Title: Rattus norvegicus Prpsap2 Phosphoribosyl pyrophosphate synthase-associated protein 2

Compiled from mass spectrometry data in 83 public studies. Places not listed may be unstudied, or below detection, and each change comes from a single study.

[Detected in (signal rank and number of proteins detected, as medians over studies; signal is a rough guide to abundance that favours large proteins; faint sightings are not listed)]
* neurointermediate lobe of pituitary [#760 of 7400 (2 studies, 690 to 830)]
* INS-1E cells [#850 of 6300 (2 studies, 840 to 860)]
* INS-1 cells [#770 of 5000 (1 study)]
* PC12 cells [#740 of 3600 (3 studies, 540 to 1800)]
* medial amygdala [#870 of 4500 (1 study)]
* cortical neurons [#870 of 3300 (2 studies, 770 to 980)]
* spleen [#790 of 2600 (1 study)]
* brain [#900 of 3200 (9 studies, middle half 740 to 1100)]
* frontal cortex [#1200 of 5800 (2 studies, 490 to 1900)]
* cultured neuronal cells [#1300 of 6300 (1 study)]
* INS-1 832/13 cells [#920 of 3200 (1 study)]
* Sertoli cells [#1100 of 4400 (1 study)]
* oligodendrocyte precursor cells [#980 of 3400 (1 study)]
* hippocampus [#1100 of 4200 (10 studies, middle half 930 to 1300)]
* testis [#1000 of 3000 (4 studies, 810 to 1200)]
* thymus [#1200 of 3800 (1 study)]
* heart primordium [#1600 of 7200 (1 study)]
* neocortex [#1100 of 3300 (1 study)]
* RCS cells [#1100 of 3400 (1 study)]
* nucleus accumbens [#1500 of 5900 (2 studies, 1300 to 1700)]
* medial prefrontal cortex [#1300 of 4500 (1 study)]
* lateral septum [#1200 of 3800 (1 study)]
* lung [#1500 of 5100 (3 studies, 1300 to 2100)]
* heart [#1400 of 4200 (9 studies, middle half 1100 to 2000)]
* primitive heart tube [#1800 of 7100 (1 study)]
* right atrium [#1600 of 5700 (1 study)]
* spermatids [#1400 of 4200 (1 study)]
* cerebellum molecular layer [#1600 of 5100 (1 study)]
* left atrium [#1700 of 5600 (1 study)]
* ependymal cells [#790 of 1100 (1 study)]
* heart ventricle [#1100 of 2100 (1 study)]
* spinal cord [#1800 of 5500 (4 studies, 1300 to 2200)]
* prostate [#1500 of 3900 (1 study)]
* astrocytes [#1500 of 3700 (1 study)]
* cochlea [#1100 of 2000 (1 study)]
* spermatocytes [#1700 of 4300 (1 study)]
* left ventricle [#1900 of 5400 (1 study)]
* kidney tubules [#2000 of 5900 (1 study)]
* trigeminal ganglion [#1900 of 4800 (1 study)]
* right ventricle [#2000 of 5300 (1 study)]
* cardiomyocytes [#1500 of 3000 (3 studies, 990 to 2200)]
* kidney [#1800 of 4000 (6 studies, 1300 to 3000)]
* liver [#1700 of 3500 (8 studies, middle half 1600 to 2300)]
* cerebellar white matter [#2100 of 4900 (1 study)]
* cardiomyocyte-neuron co-culture [#1500 of 2500 (1 study)]
* bone marrow mesenchymal stromal cells [#2600 of 7300 (1 study)]
* ovary [#1500 of 2400 (1 study)]
* glomerulus [#2400 of 6200 (1 study)]
* heart left ventricle [#1900 of 3600 (2 studies, 1300 to 2500)]
* cardiac fibroblasts [#1700 of 2800 (1 study)]
* cerebral cortex [#2000 of 3900 (1 study)]
* R28 cells [#2200 of 4200 (1 study)]
* NR8383 cells [#2700 of 6000 (1 study)]

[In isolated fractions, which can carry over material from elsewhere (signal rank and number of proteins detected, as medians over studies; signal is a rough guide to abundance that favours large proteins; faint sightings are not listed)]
* INS-1E cells, cytoplasm [#310 of 6800 (1 study)]
* brain, synaptic vesicles [#530 of 3200 (1 study)]
* liver, microsomes [#1500 of 5400 (1 study)]
* INS-1E cells, nucleus [#2500 of 9300 (1 study)]

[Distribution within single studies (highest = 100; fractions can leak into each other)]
* brain 100, testis 86, spleen 69, kidney 39, down to skeletal muscle 16
* testis 100, kidney 42, lung 32, skeletal muscle 28
* fractions of INS-1E cells: cytoplasm 100, whole 26, nucleus 6, membranes 3

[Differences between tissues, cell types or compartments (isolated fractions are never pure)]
* synaptic vesicle fraction vs synaptosome fraction [Rattus norvegicus brain]: 1.9-fold lower (n=3)
* brain vs liver [Rattus norvegicus]: 1.7-fold higher (n=3)
* cytoplasm vs total lysate [Rattus norvegicus INS-1E cells]: 3-fold higher (n=3)
* membrane fraction vs total lysate [Rattus norvegicus INS-1E cells]: 9.3-fold lower (n=3)
* nucleus vs total lysate [Rattus norvegicus INS-1E cells]: 4.2-fold lower (n=3)
* liver vs brain [Rattus norvegicus]: 4.1-fold lower (n=8, technical repeats)
* testis vs liver, both fresh frozen [Rattus norvegicus]: 2.6-fold higher (n=4)
* testis vs kidney [Rattus norvegicus]: 2.4-fold higher (n=4)
* testis vs liver [Rattus norvegicus]: 1.9-fold higher (n=3)